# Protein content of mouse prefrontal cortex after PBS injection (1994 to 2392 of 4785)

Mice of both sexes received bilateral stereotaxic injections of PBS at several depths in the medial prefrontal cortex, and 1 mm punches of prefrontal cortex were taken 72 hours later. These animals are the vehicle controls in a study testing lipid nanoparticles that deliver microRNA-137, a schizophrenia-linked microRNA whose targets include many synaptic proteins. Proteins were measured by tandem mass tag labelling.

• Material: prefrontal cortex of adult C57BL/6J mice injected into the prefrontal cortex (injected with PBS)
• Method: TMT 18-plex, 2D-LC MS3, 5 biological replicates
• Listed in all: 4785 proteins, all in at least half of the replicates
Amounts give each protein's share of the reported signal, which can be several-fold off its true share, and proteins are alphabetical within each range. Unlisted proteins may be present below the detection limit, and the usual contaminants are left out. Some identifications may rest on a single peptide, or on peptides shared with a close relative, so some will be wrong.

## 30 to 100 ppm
• ATP-binding cassette sub-family F member 1 (Abcf1) [Q6P542]
• Palmitoyl-protein thioesterase ABHD10, mitochondrial (Abhd10) [Q6PE15]
• BRISC complex subunit Abraxas 2 (Abraxas2) [Q3TCJ1]
• Golgi resident protein GCP60 (Acbd3) [Q8BMP6]
• Apoptotic chromatin condensation inducer in the nucleus (Acin1) [Q9JIX8]
• Acyl-coenzyme A thioesterase 2, mitochondrial (Acot2) [Q9QYR9]
• Long-chain-fatty-acid--CoA ligase 4 (Acsl4) [Q9QUJ7]
• Acetyl-coenzyme A synthetase 2-like, mitochondrial (Acss1) [Q99NB1]
• Acetyl-coenzyme A synthetase, cytoplasmic (Acss2) [Q9QXG4]
• Acylphosphatase-2 (Acyp2) [P56375]
• Adenylate cyclase type 2 (Adcy2) [Q80TL1]
• Adenylate cyclase type 9 (Adcy9) [P51830]
• 1-acyl-sn-glycerol-3-phosphate acyltransferase gamma (Agpat3) [Q9D517]
• Putative adenosylhomocysteinase 3 (Ahcyl2) [Q68FL4]
• Aminoacyl tRNA synthase complex-interacting multifunctional protein 2 (Aimp2) [Q8R010]
• Apical junction component 1 homolog (Ajm1) [A2AJA9]
• Adenylate kinase 2, mitochondrial (Ak2) [Q9WTP6]
• A-kinase anchor protein 12 (Akap12) [Q9WTQ5]
• Mitochondrial 10-formyltetrahydrofolate dehydrogenase (Aldh1l2) [Q8K009]
• Aldehyde dehydrogenase family 3 member A2 (Aldh3a2) [P47740]
• Aldehyde dehydrogenase family 3 member B1 (Aldh3b1) [Q80VQ0]
• AMP deaminase 3 (Ampd3) [O08739]
• Acidic leucine-rich nuclear phosphoprotein 32 family member E (Anp32e) [P97822]
• ADP-ribosylation factor GTPase-activating protein 2 (Arfgap2) [Q99K28]
• Brefeldin A-inhibited guanine nucleotide-exchange protein 1 (Arfgef1) [G3X9K3]
• Arfaptin-2 (Arfip2) [Q8K221]
• Rho GTPase-activating protein 21 (Arhgap21) [Q6DFV3]
• Rho guanine nucleotide exchange factor 12 (Arhgef12) [Q8R4H2]
• ADP-ribosylation factor-like protein 6 (Arl6) [O88848]
• Armadillo repeat-containing protein 6 (Armc6) [Q8BNU0]
• cAMP-regulated phosphoprotein 19 (Arpp19) [P56212]
• Acid ceramidase (Asah1) [Q9WV54]
• Aspartyl/asparaginyl beta-hydroxylase (Asph) [Q8BSY0]
• BRISC and BRCA1-A complex member 1 (Babam1) [Q3UI43]
• Branched-chain-amino-acid aminotransferase, mitochondrial (Bcat2) [O35855]
• Bcl-2-associated transcription factor 1 (Bclaf1) [Q8K019]
• BRI3-binding protein (Bri3bp) [Q8BXV2]
• Transcription factor BTF3 (Btf3) [Q64152]
• Complement C1q-like protein 3 (C1ql3) [Q9ESN4]
• Complement C5 (C5) [P06684]
• Carbonic anhydrase 1 (Ca1) [P13634]
• Carbonic anhydrase-related protein (Ca8) [P28651]
• Voltage-dependent L-type calcium channel subunit beta-4 (Cacnb4) [Q8R0S4]
• Voltage-dependent calcium channel gamma-8 subunit (Cacng8) [Q8VHW2]
• Calpain-1 catalytic subunit (Capn1) [O35350]
• Calpain-5 (Capn5) [O08688]
• Calpain small subunit 1 (Capns1) [O88456]
• F-actin-capping protein subunit alpha-1 (Capza1) [P47753]
• Coiled-coil and C2 domain-containing protein 1A (Cc2d1a) [Q8K1A6]
• Coiled-coil domain-containing protein 177 (Ccdc177) [Q3UHB8]
• Centriole, cilia and spindle-associated protein (Ccsap) [Q8QZT2]
• Cyclin-dependent kinase 14 (Cdk14) [O35495]
• Cyclin-dependent kinase-like 5 (Cdkl5) [Q3UTQ8]
• Coiled-coil-helix-coiled-coil-helix domain-containing protein 2 (Chchd2) [Q9D1L0]
• Chromodomain-helicase-DNA-binding protein 4 (Chd4) [Q6PDQ2]
• Chitinase domain-containing protein 1 (Chid1) [Q922Q9]
• Rab proteins geranylgeranyltransferase component A 1 (Chm) [Q9QXG2]
• Charged multivesicular body protein 5 (Chmp5) [Q9D7S9]
• Chromatin target of PRMT1 protein (Chtop) [Q9CY57]
• Anamorsin (Ciapin1) [Q8WTY4]
• CDGSH iron-sulfur domain-containing protein 3, mitochondrial (Cisd3) [B1AR13]
• Protein CLEC16A (Clec16a) [Q80U30]
• ATP-dependent Clp protease proteolytic subunit, mitochondrial (Clpp) [O88696]
• Putative lipid scramblase CLPTM1 (Clptm1) [Q8VBZ3]
• Citramalyl-CoA lyase, mitochondrial (Clybl) [Q8R4N0]
• Calponin-3 (Cnn3) [Q9DAW9]
• Ciliary neurotrophic factor receptor subunit alpha (Cntfr) [O88507]
• Cytochrome c oxidase assembly factor 7 (Coa7) [Q921H9]
• Coatomer subunit gamma-2 (Copg2) [Q9QXK3]
• Copine-1 (Cpne1) [Q8C166]
• Copine-8 (Cpne8) [Q9DC53]
• Oxygen-dependent coproporphyrinogen-III oxidase, mitochondrial (Cpox) [P36552]
• Cleavage and polyadenylation specificity factor subunit 6 (Cpsf6) [Q6NVF9]
• Protein cereblon (Crbn) [Q8C7D2]
• Lambda-crystallin homolog (Cryl1) [Q99KP3]
• Cystatin-B (Cstb) [Q62426]
• Catenin alpha-1 (Ctnna1) [P26231]
• CTP synthase 1 (Ctps1) [P70698]
• NADH-cytochrome b5 reductase 1 (Cyb5r1) [Q9DB73]
• Lanosterol 14-alpha demethylase (Cyp51a1) [Q8K0C4]
• Cytohesin-2 (Cyth2) [P63034]
• Diacylglycerol lipase-alpha (Dagla) [Q6WQJ1]
• m7GpppX diphosphatase (Dcps) [Q9DAR7]
• Dynactin subunit 5 (Dctn5) [Q9QZB9]
• Phospholipase DDHD1 (Ddhd1) [Q80YA3]
• Triacylglycerol hydrolase DDHD2 (Ddhd2) [Q80Y98]
• ATP-dependent RNA helicase DDX42 (Ddx42) [Q810A7]
• Protein DEK (Dek) [Q7TNV0]
• Diacylglycerol kinase beta (Dgkb) [Q6NS52]
• Diacylglycerol kinase gamma (Dgkg) [Q91WG7]
• Diacylglycerol kinase eta (Dgkh) [D3YXJ0]
• Diacylglycerol kinase iota (Dgki) [D3YWQ0]
• Diacylglycerol kinase zeta (Dgkz) [Q80UP3]
• H/ACA ribonucleoprotein complex subunit DKC1 (Dkc1) [Q9ESX5]
• DnaJ homolog subfamily B member 1 (Dnajb1) [Q9QYJ3]
• DnaJ heat shock protein family (Hsp40) member C13 (Dnajc13) [D4AFX7]
• DnaJ homolog subfamily C member 8 (Dnajc8) [Q6NZB0]
• Dynamin-2 (Dnm2) [P39054]
• Dedicator of cytokinesis protein 3 (Dock3) [Q8CIQ7]
• Dedicator of cytokinesis protein 9 (Dock9) [Q8BIK4]
• Dipeptidyl peptidase 9 (Dpp9) [Q8BVG4]
• Developmentally-regulated GTP-binding protein 1 (Drg1) [P32233]
• Dystrobrevin alpha (Dtna) [Q9D2N4]
• Double zinc ribbon and ankyrin repeat-containing protein 1 (Dzank1) [Q8C008]
• Nondiscriminating glutamyl-tRNA synthetase EARS2, mitochondrial (Ears2) [Q9CXJ1]
• Delta(3,5)-Delta(2,4)-dienoyl-CoA isomerase, mitochondrial (Ech1) [O35459]
• Ethylmalonyl-CoA decarboxylase (Echdc1) [Q9D9V3]
• Endothelial differentiation-related factor 1 (Edf1) [Q9JMG1]
• Eukaryotic translation initiation factor 1 (Eif1) [P48024]
• Eukaryotic translation initiation factor 3 subunit H (Eif3h) [Q91WK2]
• Eukaryotic translation initiation factor 5B (Eif5b) [Q05D44]
• EARP and GARP complex-interacting protein 1 (Eipr1) [Q8K0G5]
• ELAV-like protein 4 (Elavl4) [Q61701]
• Elongator complex protein 1 (Elp1) [Q7TT37]
• ER membrane protein complex subunit 4 (Emc4) [Q9CZX9]
• ER membrane protein complex subunit 8 (Emc8) [O70378]
• Echinoderm microtubule-associated protein-like 4 (Eml4) [Q3UMY5]
• Protein enabled homolog (Enah) [Q03173]
• Epidermal growth factor receptor substrate 15 (Eps15) [P42567]
• General transcription and DNA repair factor IIH helicase/translocase subunit XPB (Ercc3) [P49135]
• Ermin (Ermn) [Q5EBJ4]
• ERO1-like protein alpha (Ero1a) [Q8R180]
• Coagulation factor XIII A chain (F13a1) [Q8BH61]
• Protein FAM210A (Fam210a) [Q8BGY7]
• Protein FAM81A (Fam81a) [Q3UXZ6]
• L-fucose kinase (Fcsk) [Q7TMC8]
• FYVE, RhoGEF and PH domain-containing protein 4 (Fgd4) [Q91ZT5]
• Fibroblast growth factor 12 (Fgf12) [P61329]
• Peptidyl-prolyl cis-trans isomerase FKBP8 (Fkbp8) [O35465]
• Ketosamine-3-kinase (Fn3krp) [Q8K274]
• Protein farnesyltransferase/geranylgeranyltransferase type-1 subunit alpha (Fnta) [Q61239]
• DOMON domain-containing protein FRRS1L (Frrs1l) [B1AXV0]
• FSD1-like protein (Fsd1l) [Q8BYN5]
• FUN14 domain-containing protein 2 (Fundc2) [Q9D6K8]
• Lysosomal alpha-glucosidase (Gaa) [P70699]
• Gamma-aminobutyric acid receptor subunit gamma-2 (Gabrg2) [P22723]
• Non-lysosomal glucosylceramidase (Gba2) [Q69ZF3]
• Glutamate--cysteine ligase catalytic subunit (Gclc) [P97494]
• Glutamate--cysteine ligase regulatory subunit (Gclm) [O09172]
• Glycerophosphodiester phosphodiesterase 1 (Gde1) [Q9JL56]
• GDP-L-fucose synthase (Gfus) [P23591]
• Geranylgeranyl pyrophosphate synthase (Ggps1) [Q9WTN0]
• Glutaredoxin-related protein 5, mitochondrial (Glrx5) [Q80Y14]
• GDP-mannose 4,6 dehydratase (Gmds) [Q8K0C9]
• Guanine nucleotide-binding protein G(i) subunit alpha-3 (Gnai3) [Q9DC51]
• Guanine nucleotide-binding protein G(I)/G(S)/G(O) subunit gamma-3 (Gng3) [P63216]
• Golgin subfamily A member 3 (Golga3) [P55937]
• Metabotropic glutamate receptor 7 (Grm7) [Q68ED2]
• Eukaryotic peptide chain release factor GTP-binding subunit ERF3A (Gspt1) [Q8R050]
• Maleylacetoacetate isomerase (Gstz1) [Q9WVL0]
• GTP-binding protein 1 (Gtpbp1) [O08582]
• Guanylate kinase (Guk1) [Q64520]
• Histone H1.2 (H1-2) [P15864]
• Histone H2AX (H2ax) [P27661]
• Hyaluronan and proteoglycan link protein 4 (Hapln4) [Q80WM4]
• Hydroxymethylglutaryl-CoA lyase, mitochondrial (Hmgcl) [P38060]
• Heterogeneous nuclear ribonucleoprotein H (Hnrnph1) [O35737]
• Heat shock 70 kDa protein 1B (Hspa1b) [P17879]
• Basement membrane-specific heparan sulfate proteoglycan core protein (Hspg2) [Q05793]
• Hyccin 2 (Hycc2) [Q8C729]
• Islet cell autoantigen 1 (Ica1) [P97411]
• Immunoglobulin-binding protein 1 (Igbp1) [Q61249]
• Phosphatidylinositide phosphatase SAC2 (Inpp5f) [Q8CDA1]
• IQ motif and SEC7 domain-containing protein 3 (Iqsec3) [Q3TES0]
• Inter-alpha-trypsin inhibitor heavy chain H3 (Itih3) [Q61704]
• A-type voltage-gated potassium channel KCND2 (Kcnd2) [Q9Z0V2]
• Kinesin-associated protein 3 (Kifap3) [P70188]
• KIF-binding protein (Kifbp) [Q6ZPU9]
• Kelch domain-containing 7B (Klhdc7b) [A0A286YD60]
• Importin subunit alpha-7 (Kpna6) [O35345]
• Serine beta-lactamase-like protein LACTB, mitochondrial (Lactb) [Q9EP89]
• Laminin subunit beta-2 (Lamb2) [Q61292]
• Lysosome-associated membrane glycoprotein 1 (Lamp1) [P11438]
• Glutathione S-transferase LANCL1 (Lancl1) [O89112]
• Leucine-rich repeat LGI family member 2 (Lgi2) [Q8K4Z0]
• LIM and senescent cell antigen-like-containing domain protein 1 (Lims1) [Q99JW4]
• Low-density lipoprotein receptor-related protein 1B (Lrp1b) [Q9JI18]
• Gm88 protein (Lrrc73) [B2RWC4]
• Putative RNA-binding protein Luc7-like 1 (Luc7l) [Q9CYI4]
• Leucine zipper transcription factor-like protein 1 (Lztfl1) [Q9JHQ5]
• Cation-dependent mannose-6-phosphate receptor (M6pr) [P24668]
• ADP-ribose glycohydrolase MACROD2 (Macrod2) [Q3UYG8]
• Protein mago nashi homolog (Magoh) [P61327]
• Microtubule-associated protein 1S (Map1s) [Q8C052]
• Dual specificity mitogen-activated protein kinase kinase 6 (Map2k6) [P70236]
• E3 ubiquitin-protein ligase MARCHF5 (Marchf5) [Q3KNM2]
• Serine/threonine-protein kinase MARK1 (Mark1) [Q8VHJ5]
• MAP/microtubule affinity-regulating kinase 3 (Mark3) [Q03141]
• MAP/microtubule affinity-regulating kinase 4 (Mark4) [Q8CIP4]
• Methionine adenosyltransferase 2 subunit beta (Mat2b) [Q99LB6]
• Acyl-coenzyme A thioesterase MBLAC2 (Mblac2) [Q8BL86]
• Muscleblind-like protein 1 (Mbnl1) [Q9JKP5]
• Methylmalonyl-CoA epimerase, mitochondrial (Mcee) [Q9D1I5]
• Enoyl-[acyl-carrier-protein] reductase, mitochondrial (Mecr) [Q9DCS3]
• Calcium uptake protein 1, mitochondrial (Micu1) [Q8VCX5]
• Methylmalonyl-CoA mutase, mitochondrial (Mmut) [P16332]
• Mannosyl-oligosaccharide glucosidase (Mogs) [Q80UM7]
• Protein MON2 homolog (Mon2) [Q80TL7]
• Mitochondrial pyruvate carrier 1 (Mpc1) [P63030]
• Mannose-6-phosphate isomerase (Mpi) [Q924M7]
• 55 kDa erythrocyte membrane protein (Mpp1) [P70290]
• Large ribosomal subunit protein uL4m (Mrpl4) [Q9DCU6]
• Large ribosomal subunit protein mL66 (Mrps18a) [Q99N85]
• Ribosome-recycling factor, mitochondrial (Mrrf) [Q9D6S7]
• Metaxin-2 (Mtx2) [O88441]
• N-alpha-acetyltransferase 30 (Naa30) [Q8CES0]
• N-alpha-acetyltransferase 50 (Naa50) [Q6PGB6]
• SH2/SH3 adapter protein Nck1 (Nck1) [Q99M51]
• NADH dehydrogenase [ubiquinone] 1 alpha subcomplex assembly factor 2 (Ndufaf2) [Q59J78]
• NADH dehydrogenase [ubiquinone] 1 beta subcomplex subunit 3 (Ndufb3) [Q9CQZ6]
• NADH dehydrogenase [ubiquinone] flavoprotein 3, mitochondrial (Ndufv3) [Q8BK30]
• NFU1 iron-sulfur cluster scaffold homolog, mitochondrial (Nfu1) [Q9QZ23]
• Protein Niban 2 (Niban2) [Q8R1F1]
• Protein NipSnap homolog 3B (Nipsnap3b) [Q9CQE1]
• Nitric oxide synthase 1 (Nos1) [Q9Z0J4]
• N-acetylneuraminate lyase (Npl) [Q9DCJ9]
• Nuclear protein localization protein 4 homolog (Nploc4) [P60670]
• Neurexin-2 (Nrxn2) [E9Q7X7]
• Sterol-4-alpha-carboxylate 3-dehydrogenase, decarboxylating (Nsdhl) [Q9R1J0]
• Cytosolic 5'-nucleotidase 3A (Nt5c3a) [Q9D020]
• Nucleobindin-1 (Nucb1) [Q02819]
• NudC domain-containing protein 1 (Nudcd1) [Q6PIP5]
• NudC domain-containing protein 3 (Nudcd3) [Q8R1N4]
• FMR1-interacting protein NUFIP2 (Nufip2) [Q5F2E7]
• Nuclear pore complex protein Nup93 (Nup93) [Q8BJ71]
• Protein O-GlcNAcase (Oga) [Q9EQQ9]
• Optic atrophy 3 protein homolog (Opa3) [Q505D7]
• Protein OSCP1 (Oscp1) [Q8BHW2]
• Polyadenylate-binding protein (Pabpc4) [Q6PHQ9]
• Polyadenylate-binding protein 2 (Pabpn1) [Q8CCS6]
• Peptidyl-glycine alpha-amidating monooxygenase (Pam) [P97467]
• Bifunctional 3'-phosphoadenosine 5'-phosphosulfate synthase 1 (Papss1) [Q60967]
• Alpha-parvin (Parva) [Q9EPC1]
• Protein PBDC1 (Pbdc1) [Q9D0B6]
• Poly(rC)-binding protein 3 (Pcbp3) [P57722]
• PEST proteolytic signal-containing nuclear protein (Pcnp) [Q6P8I4]
• Calmodulin regulator protein PCP4 (Pcp4) [P63054]
• Neuroendocrine convertase 2 (Pcsk2) [P21661]
• Programmed cell death protein 6 (Pdcd6) [P12815]
• [Pyruvate dehydrogenase (acetyl-transferring)] kinase isozyme 2, mitochondrial (Pdk2) [Q9JK42]
• Prefoldin subunit 6 (Pfdn6) [Q03958]
• 6-phosphogluconolactonase (Pgls) [Q9CQ60]
• Phosphoacetylglucosamine mutase (Pgm3) [Q9CYR6]
• Phagosome assembly factor 1 (Phaf1) [Q922R1]
• Phosphatidylinositol-binding clathrin assembly protein (Picalm) [Q7M6Y3]
• Phosphatidylinositol 3-kinase catalytic subunit type 3 (Pik3c3) [Q6PF93]
• Phosphoinositide 3-kinase regulatory subunit 4 (Pik3r4) [Q8VD65]
• 1-phosphatidylinositol 4,5-bisphosphate phosphodiesterase eta-2 (Plch2) [A2AP18]
• Inactive phospholipase C-like protein 1 (Plcl1) [Q3USB7]
• Plexin-B1 (Plxnb1) [Q8CJH3]
• Plexin-B2 (Plxnb2) [B2RXS4]
• Mitochondrial-processing peptidase subunit alpha (Pmpca) [Q9DC61]
• Calcium-independent phospholipase A2-gamma (Pnpla8) [Q8K1N1]
• Serum paraoxonase/arylesterase 2 (Pon2) [Q62086]
• Peptidyl-prolyl cis-trans isomerase-like 1 (Ppil1) [Q9D0W5]
• Serine/threonine-protein phosphatase PP1-gamma catalytic subunit (Ppp1cc) [P63087]
• Serine/threonine-protein phosphatase 6 regulatory subunit 2 (Ppp6r2) [Q8R3Q2]
• Palmitoyl-protein thioesterase 1 (Ppt1) [O88531]
• 5'-AMP-activated protein kinase subunit gamma-1 (Prkag1) [O54950]
• Protein arginine N-methyltransferase 8 (Prmt8) [Q6PAK3]
• Pre-mRNA-processing factor 6 (Prpf6) [Q91YR7]
• Protein PRRC2C (Prrc2c) [Q3TLH4]
• Prostamide/prostaglandin F synthase (Prxl2b) [Q9DB60]
• Small ribosomal subunit protein mS39 (Ptcd3) [Q14C51]
• Tyrosine-protein phosphatase non-receptor type 5 (Ptpn5) [P54830]
• Receptor-type tyrosine-protein phosphatase alpha (Ptpra) [P18052]
• Peptidyl-tRNA hydrolase 2, mitochondrial (Ptrh2) [Q8R2Y8]
• Glycogen phosphorylase, liver form (Pygl) [Q9ET01]
• Uncharacterized protein C1orf198 homolog (Q8C3W1)
• Ras-related protein Rab-15 (Rab15) [Q8K386]
• Ras-related protein Rab-33A (Rab33a) [P97950]
• Ras-related protein Rab-39B (Rab39b) [Q8BHC1]
• Ras-related protein Rab-4B (Rab4b) [Q91ZR1]
• Ras-related protein Rab-8A (Rab8a) [P55258]
• Geranylgeranyl transferase type-2 subunit beta (Rabggtb) [P53612]
• Rab-like protein 6 (Rabl6) [Q5U3K5]
• UV excision repair protein RAD23 homolog A (Rad23a) [P54726]
• Ran-binding protein 9 (Ranbp9) [P69566]
• Ras-related protein Rap-1b (Rap1b) [Q99JI6]
• Ras GTPase-activating protein 3 (Rasa3) [Q60790]
• Pre-mRNA-splicing factor RBM22 (Rbm22) [Q8BHS3]
• Protein RCC2 (Rcc2) [Q8BK67]
• Oligoribonuclease, mitochondrial (Rexo2) [Q9D8S4]
• Regulator of G-protein signaling 6 (Rgs6) [Q9Z2H2]
• Regulator of G-protein signaling 7-binding protein (Rgs7bp) [Q8BQP9]
• E3 ubiquitin-protein ligase RNF213 (Rnf213) [E9Q555]
• Large ribosomal subunit protein eL15 (Rpl15) [Q9CZM2]
• Large ribosomal subunit protein eL34 (Rpl34) [Q9D1R9]
• Regulatory-associated protein of mTOR (Rptor) [Q8K4Q0]
• Ras-related GTP-binding protein A (Rraga) [Q80X95]
• Ras-related GTP-binding protein C (Rragc) [Q99K70]
• Ras-related protein R-Ras2 (Rras2) [P62071]
• NAD(+) hydrolase SARM1 (Sarm1) [Q6PDS3]
• Spliceosome associated factor 3, U4/U6 recycling protein (Sart3) [Q9JLI8]
• Ribosome maturation protein SBDS (Sbds) [P70122]
• Secretogranin-3 (Scg3) [P47867]
• Protein sidekick-2 (Sdk2) [Q6V4S5]
• Translocation protein SEC63 homolog (Sec63) [Q8VHE0]
• Protein adenylyltransferase SelO, mitochondrial (Selenoo) [Q9DBC0]
• Semaphorin-7A (Sema7a) [Q9QUR8]
• Actin-histidine N-methyltransferase (Setd3) [Q91WC0]
• Sphingosine-1-phosphate lyase 1 (Sgpl1) [Q8R0X7]
• Small glutamine-rich tetratricopeptide repeat-containing protein beta (Sgtb) [Q8VD33]
• Adapter Sh3bgrl (Sh3bgrl) [Q9JJU8]
• SH3 domain-binding glutamic acid-rich-like protein 2 (Sh3bgrl2) [Q8BG73]
• Endophilin-B1 (Sh3glb1) [Q9JK48]
• Solute carrier family 12 member 2 (Slc12a2) [P55012]
• Mitochondrial dicarboxylate carrier (Slc25a10) [Q9QZD8]
• Mitochondrial uncoupling protein 4 (Slc25a27) [Q9D6D0]
• Solute carrier family 2, facilitated glucose transporter member 1 (Slc2a1) [P17809]
• Zinc transporter ZIP10 (Slc39a10) [Q6P5F6]
• Choline transporter-like protein 2 (Slc44a2) [Q8BY89]
• Solute carrier family 7 member 14 (Slc7a14) [Q8BXR1]
• Large neutral amino acids transporter small subunit 1 (Slc7a5) [Q9Z127]
• Sodium/hydrogen exchanger 1 (Slc9a1) [Q61165]
• SWI/SNF-related matrix-associated actin-dependent regulator of chromatin subfamily A member 5 (Smarca5) [Q91ZW3]
• SWI/SNF complex subunit SMARCC2 (Smarcc2) [Q6PDG5]
• Protein-lysine N-trimethyltransferase SMYD5 (Smyd5) [Q3TYX3]
• U5 small nuclear ribonucleoprotein 40 kDa protein (Snrnp40) [Q6PE01]
• U1 small nuclear ribonucleoprotein A (Snrpa) [Q62189]
• Small nuclear ribonucleoprotein E (Snrpe) [P62305]
• Alpha-1-syntrophin (Snta1) [Q61234]
• Sorting nexin-12 (Snx12) [O70493]
• Sorting nexin-4 (Snx4) [Q91YJ2]
• Sortilin (Sort1) [Q6PHU5]
• Spartin (Spart) [Q8R1X6]
• A-kinase anchor protein SPHKAP (Sphkap) [Q6NSW3]
• Spondin-1 (Spon1) [Q8VCC9]
• Spectrin beta chain (Sptbn4) [E9PX29]
• Spermidine synthase (Srm) [Q64674]
• Serine/arginine-rich splicing factor 2 (Srsf2) [Q62093]
• Translocon-associated protein subunit alpha (Ssr1) [Q9CY50]
• Serine/threonine-protein kinase 32C (Stk32c) [Q8QZV4]
• Stomatin-like protein 2, mitochondrial (Stoml2) [Q99JB2]
• Spermatid perinuclear RNA-binding protein (Strbp) [Q91WM1]
• Syntaxin-16 (Stx16) [Q8BVI5]
• Succinate--CoA ligase [GDP-forming] subunit beta, mitochondrial (Suclg2) [Q9Z2I8]
• Small ubiquitin-related modifier 3 (Sumo3) [Q9Z172]
• FACT complex subunit SPT16 (Supt16h) [Q920B9]
• Synaptotagmin-12 (Syt12) [Q920N7]
• Synaptotagmin-17 (Syt17) [Q920M7]
• Synaptotagmin-like protein 5 (Sytl5) [Q80T23]
• Transforming acidic coiled-coil-containing protein 1 (Tacc1) [Q6Y685]
• Transgelin (Tagln) [P37804]
• TBC1 domain family member 10B (Tbc1d10b) [Q8BHL3]
• Tubulin-specific chaperone A (Tbca) [P48428]
• Tubulin-folding cofactor B (Tbcb) [Q9D1E6]
• Tubulin-specific chaperone E (Tbce) [Q8CIV8]
• Transcription elongation regulator 1 (Tcerg1) [Q8CGF7]
• T-complex protein 11-like protein 1 (Tcp11l1) [Q8BTG3]
• Teneurin-2 (Tenm2) [Q9WTS5]
• Protein-glutamine gamma-glutamyltransferase 2 (Tgm2) [P21981]
• Threonine synthase-like 1 (Thnsl1) [Q8BH55]
• THUMP domain-containing protein 1 (Thumpd1) [Q99J36]
• Rho guanine nucleotide exchange factor TIAM2 (Tiam2) [Q6ZPF3]
• Mitochondrial import inner membrane translocase subunit Tim13 (Timm13) [P62075]
• Mitochondrial import inner membrane translocase subunit Tim9 (Timm9) [Q9WV98]
• Triokinase/FMN cyclase (Tkfc) [Q8VC30]
• Transmembrane 9 superfamily member 4 (Tm9sf4) [Q8BH24]
• Voltage-gated monoatomic cation channel TMEM109 (Tmem109) [Q3UBX0]
• Novel acetylcholine receptor chaperone (Tmem35a) [Q9D328]
• Tenascin (Tnc) [Q80YX1]
• Traf2 and NCK-interacting protein kinase (Tnik) [P83510]
• Mitochondrial import receptor subunit TOM34 (Tomm34) [Q9CYG7]
• Mitochondrial import receptor subunit TOM40B (Tomm40l) [Q9CZR3]
• TP53-binding protein 1 (Tp53bp1) [P70399]
• Trafficking protein particle complex subunit 11 (Trappc11) [B2RXC1]
• Trafficking protein particle complex subunit 12 (Trappc12) [Q8K2L8]
• Trafficking protein particle complex subunit 3 (Trappc3) [O55013]
• Trafficking protein particle complex subunit 6B (Trappc6b) [Q9D289]
• Trafficking protein particle complex 8 (Trappc8) [A0A286YCX6]
• Trafficking protein particle complex subunit 9 (Trappc9) [Q3U0M1]
• CCA tRNA nucleotidyltransferase 1, mitochondrial (Trnt1) [Q8K1J6]
• Translin-associated protein X (Tsnax) [Q9QZE7]
• Tetratricopeptide repeat protein 1 (Ttc1) [Q91Z38]
• Tubulin--tyrosine ligase-like protein 12 (Ttll12) [Q3UDE2]
• Thioredoxin, mitochondrial (Txn2) [P97493]
• Thioredoxin domain-containing protein 12 (Txndc12) [Q9CQU0]
• Thioredoxin reductase 2, mitochondrial (Txnrd2) [Q9JLT4]
• Ubiquitin-like modifier-activating enzyme 5 (Uba5) [Q8VE47]
• Ubiquitin-conjugating enzyme E2 K (Ube2k) [P61087]
• Ubiquilin-1 (Ubqln1) [Q8R317]
• Ufm1-specific protease 2 (Ufsp2) [Q99K23]
• Ubiquitin carboxyl-terminal hydrolase 15 (Usp15) [Q8R5H1]
• Ubiquitin carboxyl-terminal hydrolase 4 (Usp4) [P35123]
• Vascular cell adhesion protein 1 (Vcam1) [P29533]
• Neurosecretory protein VGF (Vgf) [Q0VGU4]
• Spermatogenesis-defective protein 39 homolog (Vipas39) [Q8BGQ1]
• Vacuolar protein sorting-associated protein 16 homolog (Vps16) [Q920Q4]
• VPS35 endosomal protein-sorting factor-like (Vps35l) [Q8BWQ6]
• Vacuolar protein sorting-associated protein 4A (Vps4a) [Q8VEJ9]
• Vacuolar protein sorting-associated protein 52 homolog (Vps52) [Q8C754]
• Actin-binding protein WASF3 (Wasf3) [Q8VHI6]
• WAS/WASL-interacting protein family member 2 (Wipf2) [Q6PEV3]
• WAS/WASL-interacting protein family member 3 (Wipf3) [P0C7L0]
• Serine/threonine-protein kinase WNK1 (Wnk1) [P83741]
• BUB3-interacting and GLEBS motif-containing protein ZNF207 (Znf207) [Q9JMD0]
• Outer kinetochore KNL1 complex subunit ZWINT (Zwint) [Q9CQU5]
• Zyxin (Zyx) [Q62523]